**Rhesus macaque amniotic fluid at gestation day 110 versus day 85 [1-241 of 483]**

Each pregnant macaque was sampled by amniocentesis at day 85 and again at day 110 of gestation, so every animal serves as its own reference. Albumin was removed before digestion. Fetal skin, airways and gut shed proteins into the fluid as they mature.

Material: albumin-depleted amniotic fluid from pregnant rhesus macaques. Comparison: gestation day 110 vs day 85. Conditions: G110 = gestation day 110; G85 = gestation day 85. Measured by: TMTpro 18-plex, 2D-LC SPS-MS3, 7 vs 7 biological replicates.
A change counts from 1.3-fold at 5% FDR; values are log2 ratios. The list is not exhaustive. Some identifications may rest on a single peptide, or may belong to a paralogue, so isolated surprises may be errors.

Of 1260 proteins compared, 248 were higher and 235 lower in “G110” than in “G85”.

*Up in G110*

| gene | protein | log2 ratio | replicates agreeing | q |
| --- | --- | --- | --- | --- |
| TCHH | Trichohyalin | +3.7 | 5/5 | 0.02 |
| BPIFA4 | BPI1 domain-containing protein | +3.5 | 7/7 | 0.0007 |
| BPIFB1 | BPI fold containing family B member 1 | +2.8 | 7/7 | 2e-05 |
| KLK6 | Kallikrein related peptidase 6 | +2.7 | 7/7 | 4e-07 |
| BPIFB2 | BPI fold containing family B member 2 | +2.7 | 7/7 | 2e-05 |
| SFTPA1 | Pulmonary surfactant-associated protein A | +2.4 | 6/6 | 0.005 |
| PI15 | Peptidase inhibitor 15 | +2.4 | 7/7 | 7e-05 |
| SERPINA12 | Serpin family A member 12 | +2.3 | 7/7 | 1e-05 |
| LOC722305 | Ovostatin homolog 2-like | +2.3 | 7/7 | 2e-06 |
| KLK13 | Peptidase S1 domain-containing protein | +2.2 | 5/5 | 7e-05 |
| PI3 | Peptidase inhibitor 3 | +2.2 | 7/7 | 1e-05 |
| CAST | Calpastatin | +2.2 | 7/7 | 2e-06 |
| SCGB2A1 | Secretoglobin family 2A member 1 | +2.2 | 6/7 | 0.02 |
| CTSV | Cathepsin V | +2.1 | 4/4 | 3e-05 |
| LPO | Lactoperoxidase | +2.0 | 7/7 | 8e-05 |
| ALDH3A1 | Aldehyde dehydrogenase | +2.0 | 4/4 | 0.0007 |
| S100A8 | Protein S100 | +1.9 | 7/7 | 8e-06 |
| SCGB1C1 | Secretoglobin family 1C member 1 | +1.9 | 5/5 | 0.0003 |
| ADA | Adenosine deaminase | +1.9 | 7/7 | 7e-05 |
| IVL | Involucrin | +1.8 | 7/7 | 9e-05 |
| SERPINB7 | Serpin family B member 7 | +1.8 | 7/7 | 2e-06 |
| CLTB | Clathrin light chain | +1.7 | 7/7 | 4e-05 |
| COL8A1 | Collagen type VIII alpha 1 chain | +1.7 | 7/7 | 0.002 |
| CAVIN1 | Caveolae associated protein 1 | +1.7 | 4/4 | 0.0007 |
| ARG1 | Arginase | +1.7 | 7/7 | 4e-05 |
| LCN15 | Lipocalin 15 | +1.7 | 7/7 | 0.0001 |
| LOC106994543 | SERPIN domain-containing protein | +1.7 | 7/7 | 7e-05 |
| SPINK5 | Serine peptidase inhibitor Kazal type 5 | +1.6 | 7/7 | 2e-05 |
| BPIFA2 | BPI fold containing family A member 2 | +1.6 | 5/5 | 0.006 |
| ADAM10 | Disintegrin and metalloproteinase domain-containing protein 10 | +1.6 | 7/7 | 0.0008 |
| MUCL1 | Uncharacterized protein | +1.6 | 6/7 | 0.003 |
| S100A4 | Protein S100 | +1.6 | 7/7 | 2e-06 |
| GBP6 | Guanylate binding protein family member 6 | +1.5 | 7/7 | 3e-05 |
| LCN2 | Lipocalin 2 | +1.5 | 7/7 | 0.0007 |
| PLBD1 | Phospholipase B-like | +1.5 | 4/4 | 0.005 |
| PM20D1 | Peptidase M20 domain containing 1 | +1.5 | 7/7 | 0.0005 |
| LOC701715 | C-type lectin domain-containing protein | +1.5 | 7/7 | 0.02 |
| TPPP3 | Tubulin polymerization-promoting protein family member 3 | +1.5 | 7/7 | 1e-05 |
| CSTB | Cystatin B | +1.5 | 7/7 | 2e-06 |
| SPINK7 | Serine peptidase inhibitor Kazal type 7 | +1.5 | 7/7 | 2e-05 |
| GSTA3 | Glutathione S-transferase | +1.5 | 7/7 | 0.0004 |
| SPP1 | Osteopontin isoform a | +1.4 | 7/7 | 0.0002 |
| H2BC5 | Histone H2B | +1.4 | 7/7 | 0.003 |
| CA6 | Carbonic anhydrase | +1.4 | 7/7 | 7e-05 |
| TPM2 | Tropomyosin 2 | +1.4 | 7/7 | 0.001 |
| LIPF | Lipase | +1.4 | 7/7 | 0.01 |
| S100P | S100 calcium binding protein P | +1.4 | 7/7 | 2e-05 |
| OS9 | OS9 endoplasmic reticulum lectin | +1.4 | 7/7 | 0.003 |
| GLTP | Glycolipid transfer protein | +1.4 | 5/5 | 0.001 |
| SCEL | Sciellin | +1.4 | 7/7 | 0.0001 |
| AKR1B10 | Aldo-keto reductase family 1 member B10 | +1.4 | 4/4 | 0.02 |
| PODN | Podocan | +1.4 | 7/7 | 0.003 |
| SFTPD | Pulmonary surfactant-associated protein D | +1.4 | 7/7 | 0.0001 |
| OMD | Osteomodulin | +1.3 | 6/7 | 0.007 |
| ADM | Pro-adrenomedullin | +1.3 | 5/5 | 0.004 |
| KLK3 | Prostate-specific antigen | +1.3 | 7/7 | 0.0005 |
| CLIC5 | Chloride intracellular channel protein | +1.3 | 7/7 | 0.007 |
| IDE | Insulin degrading enzyme | +1.3 | 7/7 | 8e-05 |
| SFN | 14-3-3 protein sigma | +1.3 | 7/7 | 5e-05 |
| SCGB1A1 | Uteroglobin | +1.3 | 7/7 | 0.009 |
| LOC114674161 | Galectin | +1.3 | 5/5 | 0.0008 |
| C20H16orf89 | Chromosome 20 C16orf89 homolog | +1.3 | 4/4 | 0.04 |
| SERPINB5 | Serpin B5 | +1.2 | 7/7 | 2e-05 |
| RPLP2 | 60S acidic ribosomal protein P2 | +1.2 | 7/7 | 4e-05 |
| TPD52 | Tumor protein D52 | +1.2 | 7/7 | 0.0002 |
| PPL | Periplakin | +1.2 | 7/7 | 9e-05 |
| A2ML1 | Alpha-2-macroglobulin like 1 | +1.2 | 7/7 | 0.0005 |
| ST13 | Hsc70-interacting protein | +1.2 | 7/7 | 0.0002 |
| S100A9 | Protein S100 | +1.2 | 7/7 | 0.0002 |
| HSPB1 | Heat shock protein beta-1 | +1.2 | 7/7 | 7e-05 |
| CALD1 | Caldesmon 1 | +1.2 | 7/7 | 0.0008 |
| PLIN3 | Perilipin | +1.2 | 7/7 | 0.008 |
| BPIFB4 | BPI fold containing family B member 4 | +1.2 | 7/7 | 0.005 |
| SULF2 | Extracellular sulfatase | +1.2 | 7/7 | 0.006 |
| A0A5F7ZXR4 | M20_dimer domain-containing protein | +1.1 | 4/4 | 0.003 |
| SLC38A10 | Solute carrier family 38 member 10 | +1.1 | 4/4 | 0.007 |
| HSPD1 | 60 kDa heat shock protein, mitochondrial | +1.1 | 4/4 | 0.003 |
| CPXM2 | Carboxypeptidase X, M14 family member 2 | +1.1 | 7/7 | 0.002 |
| LYZ | Lysozyme C | +1.1 | 7/7 | 0.001 |
| HPX | Hemopexin | +1.1 | 7/7 | 0.002 |
| CLIC3 | Chloride intracellular channel protein | +1.1 | 5/5 | 0.002 |
| AHNAK | AHNAK nucleoprotein | +1.1 | 7/7 | 0.0002 |
| DSP | Desmoplakin | +1.1 | 7/7 | 0.0001 |
| NCCRP1 | NCCRP1, F-box associated domain containing | +1.1 | 7/7 | 0.0009 |
| SLK | Non-specific serine/threonine protein kinase | +1.1 | 5/5 | 0.002 |
| LOC115945175 | Histone H4 | +1.1 | 7/7 | 0.0002 |
| ME1 | Malic enzyme | +1.1 | 7/7 | 0.0003 |
| BASP1 | Brain abundant membrane attached signal protein 1 | +1.1 | 7/7 | 0.0005 |
| CHAD | Chondroadherin | +1.1 | 3/3 | 0.04 |
| PRDX1 | Peroxiredoxin-1 | +1.1 | 7/7 | 7e-05 |
| CRYAB | Alpha-crystallin B chain | +1.0 | 5/5 | 0.004 |
| HNRNPK | Heterogeneous nuclear ribonucleoprotein K | +1.0 | 7/7 | 0.0001 |
| CHI3L1 | Chitinase-3-like protein 1 | +1.0 | 6/7 | 0.006 |
| H1-5 | H1.5 linker histone, cluster member | +1.0 | 7/7 | 0.006 |
| IL1RN | Interleukin-1 | +1.0 | 7/7 | 8e-06 |
| MARCKS | Myristoylated alanine rich protein kinase C substrate | +1.0 | 7/7 | 0.001 |
| DYNLL1 | Dynein light chain | +1.0 | 7/7 | 0.0009 |
| LOC713189 | EF-hand domain-containing protein | +1.0 | 7/7 | 0.003 |
| HIST1H2BO | Histone H2B | +1.0 | 7/7 | 0.002 |
| C4H6orf58 | Chromosome 4 C6orf58 homolog | +1.0 | 7/7 | 0.01 |
| PHPT1 | 14 kDa phosphohistidine phosphatase | +1.0 | 4/4 | 0.007 |
| PLS3 | Plastin 3 | +1.0 | 7/7 | 7e-05 |
| TPM1 | Tropomyosin 1 | +1.0 | 5/5 | 0.02 |
| HDGF | Heparin binding growth factor | +1.0 | 7/7 | 0.0002 |
| A0A5F7ZTH7 | Tropomyosin alpha-3 chain | +1.0 | 7/7 | 0.002 |
| SERPINB1 | Serpin family B member 1 | +1.0 | 7/7 | 0.0002 |
| HSP90AA1 | Heat shock protein 90 alpha family class A member 1 | +1.0 | 7/7 | 0.0003 |
| LOC114669732 | Chorionic somatommamotropin hormone 4 | +1.0 | 7/7 | 0.005 |
| PEA15 | Astrocytic phosphoprotein PEA-15 | +1.0 | 7/7 | 4e-05 |
| EIF5A | eIF-5a domain-containing protein | +1.0 | 5/5 | 0.0003 |
| EEF1B2 | Elongation factor 1-beta | +1.0 | 7/7 | 0.008 |
| SPARCL1 | SPARC-like protein 1 | +1.0 | 7/7 | 0.0007 |
| YWHAQ | 14-3-3 protein theta | +1.0 | 5/5 | 0.003 |
| LOC694628 | Annexin | +0.9 | 7/7 | 6e-05 |
| MYL6 | Myosin light chain 6 | +0.9 | 6/7 | 0.008 |
| CRNN | Cornulin | +0.9 | 7/7 | 0.0004 |
| FABP5 | Fatty acid binding protein 5 | +0.9 | 7/7 | 5e-05 |
| LASP1 | LIM and SH3 domain protein 1 | +0.9 | 4/5 | 0.03 |
| PDLIM1 | PDZ and LIM domain 1 | +0.9 | 7/7 | 0.002 |
| LSP1 | Lymphocyte specific protein 1 | +0.9 | 5/5 | 0.01 |
| IGFBP6 | Insulin like growth factor binding protein 6 | +0.9 | 7/7 | 0.002 |

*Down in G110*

| gene name | description | log2 ratio | replicates agreeing | q |
| --- | --- | --- | --- | --- |
| MUC13 | Mucin 13, cell surface associated | -3.6 | 7/7 | 1e-05 |
| A0A5F7ZMZ9 | Mucin 2, oligomeric mucus/gel-forming | -3.2 | 5/5 | 0.0001 |
| LAMC1 | Laminin subunit gamma-1 | -2.9 | 7/7 | 2e-06 |
| LAMA2 | Laminin subunit alpha 2 | -2.8 | 7/7 | 6e-07 |
| AFP | Alpha fetoprotein | -2.7 | 7/7 | 1e-05 |
| DCN | Decorin | -2.7 | 7/7 | 4e-06 |
| C1R | Complement subcomponent C1r | -2.5 | 7/7 | 5e-07 |
| ACE2 | Angiotensin-converting enzyme | -2.4 | 7/7 | 0.0005 |
| LAMB1 | Laminin subunit beta 1 | -2.4 | 7/7 | 2e-06 |
| LOC722294 | Uncharacterized protein | -2.3 | 7/7 | 8e-06 |
| BGN | Biglycan | -2.2 | 7/7 | 3e-06 |
| TFF2 | Trefoil factor 2 | -2.1 | 7/7 | 0.0008 |
| F5 | Coagulation factor V | -2.1 | 7/7 | 4e-07 |
| C1S | Complement C1s | -2.1 | 7/7 | 2e-07 |
| SVEP1 | Sushi, von Willebrand factor type A, EGF and pentraxin domain containing 1 | -2.1 | 7/7 | 2e-05 |
| CHRDL2 | Chordin like 2 | -2.1 | 5/5 | 0.0007 |
| C1QB | Complement C1q B chain | -2.0 | 7/7 | 2e-06 |
| CDHR2 | Cadherin related family member 2 | -2.0 | 7/7 | 7e-05 |
| CEL | Carboxyl ester lipase | -2.0 | 7/7 | 0.002 |
| LAMB2 | Laminin subunit beta-2 | -2.0 | 7/7 | 1e-05 |
| PZP | PZP alpha-2-macroglobulin like | -2.0 | 7/7 | 7e-06 |
| THBS3 | Thrombospondin 3 | -2.0 | 7/7 | 2e-05 |
| A0A1D5QE93 | VWFD domain-containing protein | -2.0 | 7/7 | 0.002 |
| C1QC | Complement C1q C chain | -1.9 | 7/7 | 6e-06 |
| FABP1 | Fatty acid-binding protein, liver | -1.9 | 7/7 | 0.003 |
| COL3A1 | Collagen alpha-1(III) chain preproprotein | -1.9 | 7/7 | 2e-06 |
| LAMC3 | Laminin subunit gamma 3 | -1.9 | 7/7 | 3e-06 |
| MASP1 | MBL associated serine protease 1 | -1.8 | 7/7 | 2e-06 |
| CLCA2 | Chloride channel accessory 1 | -1.8 | 5/5 | 0.008 |
| APOB | Apolipoprotein B | -1.7 | 7/7 | 0.001 |
| CD36 | Platelet glycoprotein 4 | -1.6 | 7/7 | 0.0005 |
| PNLIPRP2 | Triacylglycerol lipase | -1.6 | 5/5 | 0.0003 |
| SI | Sucrase-isomaltase | -1.5 | 7/7 | 0.006 |
| VNN1 | Vanin 1 | -1.5 | 7/7 | 5e-05 |
| COL1A2 | Collagen type I alpha 2 chain | -1.5 | 7/7 | 2e-05 |
| FBLN2 | Fibulin 2 | -1.4 | 7/7 | 2e-05 |
| PI16 | Peptidase inhibitor 16 | -1.4 | 7/7 | 0.0001 |
| MEP1A | Meprin A subunit alpha | -1.4 | 7/7 | 0.0005 |
| COL5A1 | Collagen type V alpha 1 chain | -1.4 | 7/7 | 1e-05 |
| FBLN1 | Fibulin-1 | -1.3 | 7/7 | 8e-06 |
| CD63 | Tetraspanin | -1.3 | 7/7 | 3e-05 |
| COL1A1 | Collagen alpha-1(I) chain preproprotein | -1.3 | 7/7 | 6e-05 |
| TTN | Uncharacterized protein | -1.3 | 4/4 | 0.01 |
| LGALS3BP | Galectin 3 binding protein | -1.3 | 7/7 | 0.0006 |
| PLOD2 | Procollagen-lysine,2-oxoglutarate 5-dioxygenase 2 | -1.3 | 7/7 | 0.0001 |
| COL4A1 | Collagen type IV alpha 1 chain | -1.3 | 7/7 | 0.0001 |
| LAMB3 | Laminin subunit beta 3 | -1.2 | 6/7 | 0.001 |
| F7GIC0 | VWFD domain-containing protein | -1.2 | 7/7 | 0.002 |
| CPA1 | Carboxypeptidase A1 | -1.2 | 7/7 | 0.007 |
| MRC1 | Mannose receptor C-type 1 | -1.2 | 7/7 | 2e-05 |
| AMBP | Protein AMBP | -1.2 | 7/7 | 0.003 |
| CDH3 | Cadherin 3 | -1.2 | 7/7 | 0.002 |
| PODXL | Podocalyxin | -1.2 | 4/4 | 0.0008 |
| CCN3 | Cellular communication network factor 3 | -1.1 | 7/7 | 0.002 |
| XPNPEP2 | X-prolyl aminopeptidase 2 | -1.1 | 7/7 | 0.01 |
| MME | Neprilysin | -1.1 | 7/7 | 0.0002 |
| LUM | Lumican | -1.1 | 7/7 | 1e-05 |
| CD163 | CD163 molecule | -1.1 | 7/7 | 2e-05 |
| TNC | Tenascin C | -1.1 | 7/7 | 0.0002 |
| ADAMTSL3 | ADAMTS like 3 | -1.1 | 7/7 | 0.0006 |
| DPP4 | Dipeptidyl peptidase 4 | -1.1 | 7/7 | 0.001 |
| CPE | Carboxypeptidase E | -1.1 | 7/7 | 0.008 |
| COL5A2 | Collagen type V alpha 2 chain | -1.1 | 7/7 | 2e-05 |
| SSC5D | Scavenger receptor cysteine rich family member with 5 domains | -1.1 | 7/7 | 0.0002 |
| FETUB | Fetuin B | -1.1 | 7/7 | 0.005 |
| CHIT1 | Chitinase | -1.1 | 6/7 | 0.01 |
| COL6A1 | Collagen alpha-1(VI) chain | -1.1 | 7/7 | 0.0002 |
| LOXL3 | Lysyl oxidase homolog | -1.1 | 4/4 | 0.008 |
| SERPINA3 | Serpin family A member 3 | -1.0 | 6/7 | 0.02 |
| VCAN | Versican | -1.0 | 7/7 | 1e-05 |
| LAMA3 | Laminin subunit alpha 3 | -1.0 | 7/7 | 0.0008 |
| A0A1D5R7D7 | Ig-like domain-containing protein | -1.0 | 5/5 | 0.008 |
| ACE | Angiotensin-converting enzyme | -1.0 | 7/7 | 0.01 |
| LAMC2 | Laminin subunit gamma 2 | -1.0 | 7/7 | 0.0002 |
| ITGB1 | Integrin beta | -1.0 | 7/7 | 7e-05 |
| CFP | Complement factor properdin | -1.0 | 7/7 | 2e-05 |
| SDCBP | Syndecan binding protein | -1.0 | 7/7 | 4e-05 |
| FGL2 | Fibrinogen like 2 | -1.0 | 7/7 | 0.0006 |
| F7GMK5 | Ig-like domain-containing protein | -1.0 | 7/7 | 0.0002 |
| LOC700936 | Glutathione hydrolase | -0.9 | 5/5 | 0.02 |
| A0A5F7ZA98 | Ig-like domain-containing protein | -0.9 | 5/5 | 0.02 |
| HSPG2 | Heparan sulfate proteoglycan 2 | -0.9 | 7/7 | 5e-05 |
| TGFBI | Transforming growth factor beta induced | -0.9 | 7/7 | 0.0001 |
| TSG101 | Tumor susceptibility 101 | -0.9 | 6/7 | 0.05 |
| COLEC10 | Collectin subfamily member 10 | -0.9 | 7/7 | 0.002 |
| ADAMTS12 | ADAM metallopeptidase with thrombospondin type 1 motif 12 | -0.9 | 7/7 | 8e-05 |
| ANPEP | Aminopeptidase | -0.9 | 7/7 | 0.004 |
| MMP2 | 72 kDa type IV collagenase | -0.9 | 7/7 | 0.001 |
| EFNB2 | Ephrin B2 | -0.9 | 7/7 | 0.0006 |
| CNTN1 | Contactin 1 | -0.9 | 7/7 | 0.004 |
| MFGE8 | Milk fat globule EGF and factor V/VIII domain containing | -0.9 | 6/7 | 0.05 |
| FBN1 | Fibrillin-1 | -0.9 | 7/7 | 0.0002 |
| FMOD | Fibromodulin | -0.9 | 7/7 | 0.003 |
| CADM3 | Cell adhesion molecule 3 | -0.9 | 5/5 | 0.02 |
| HRG | Histidine rich glycoprotein | -0.9 | 7/7 | 0.003 |
| NT5E | 5'-nucleotidase | -0.9 | 7/7 | 0.02 |
| PLTP | Phospholipid transfer protein | -0.9 | 7/7 | 0.0009 |
| PEPD | Peptidase D | -0.9 | 7/7 | 0.0004 |
| MRC2 | Mannose receptor C type 2 | -0.9 | 7/7 | 0.0007 |
| ABI3BP | ABI family member 3 binding protein | -0.9 | 7/7 | 0.0008 |
| NRP2 | Neuropilin | -0.9 | 7/7 | 0.0002 |
| ENPP2 | Ectonucleotide pyrophosphatase/phosphodiesterase 2 | -0.8 | 7/7 | 0.0002 |
| F7DKI0 | Ig-like domain-containing protein | -0.8 | 7/7 | 0.003 |
| AGT | Angiotensinogen | -0.8 | 7/7 | 0.008 |
| LOXL2 | Lysyl oxidase homolog | -0.8 | 7/7 | 0.01 |
| TF | Serotransferrin | -0.8 | 7/7 | 0.0007 |
| F6QQP0 | Ig-like domain-containing protein | -0.8 | 7/7 | 0.003 |
| MELTF | Melanotransferrin | -0.8 | 7/7 | 0.01 |
| MEGF8 | Multiple EGF like domains 8 | -0.8 | 7/7 | 0.0002 |
| EXTL2 | Exostosin like glycosyltransferase 2 | -0.8 | 7/7 | 6e-05 |
| PTK7 | Protein tyrosine kinase 7 (inactive) | -0.8 | 7/7 | 7e-05 |
| F13A1 | Coagulation factor XIII A chain | -0.8 | 7/7 | 0.0009 |
| HAPLN1 | Hyaluronan and proteoglycan link protein 1 | -0.8 | 7/7 | 0.006 |
| ENPP1 | Ectonucleotide pyrophosphatase/phosphodiesterase 1 | -0.8 | 4/4 | 0.03 |
| HAVCR2 | Hepatitis A virus cellular receptor 2 | -0.8 | 4/4 | 0.01 |
| EXT2 | Exostosin glycosyltransferase 2 | -0.8 | 7/7 | 0.0006 |
| CTHRC1 | Collagen triple helix repeat containing 1 | -0.8 | 7/7 | 0.001 |
| APOA1 | Apolipoprotein A-I | -0.8 | 6/7 | 0.03 |
| F7HL06 | Ig-like domain-containing protein | -0.8 | 7/7 | 0.003 |
| COLEC12 | Collectin-12 | -0.8 | 7/7 | 0.001 |

Trichohyalin, involucrin, serpin B7 and SPINK5, proteins of cornifying epidermis and hair follicles, rise along with BPI-fold, secretoglobin and surfactant proteins from airways and glands. Intestinal mucins MUC13 and MUC2, alpha-fetoprotein, basement-membrane laminins, decorin and complement C1 components fall. Histones also tend to be higher, consistent with more shed cells.